col-179 (Nematode cuticle collagen N-terminal domain-containing protein), Caenorhabditis elegans

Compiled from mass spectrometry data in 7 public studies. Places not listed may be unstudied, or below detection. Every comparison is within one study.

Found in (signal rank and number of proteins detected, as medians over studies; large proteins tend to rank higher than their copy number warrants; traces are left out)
- whole body  no. 2100 of 5100 (4 studies, 650 to 2700)
- whole animal  no. 2800 of 5500 (2 studies, 1600 to 3900)

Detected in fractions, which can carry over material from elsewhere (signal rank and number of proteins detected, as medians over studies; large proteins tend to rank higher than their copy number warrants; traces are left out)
- whole animal, insoluble fraction  no. 660 of 3900 (1 study)
- whole animal, polysomes  no. 700 of 2900 (1 study)

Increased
- day 6 vs day 0, wild type [insoluble protein aggregates from Caenorhabditis elegans]: 5.4× (n=3)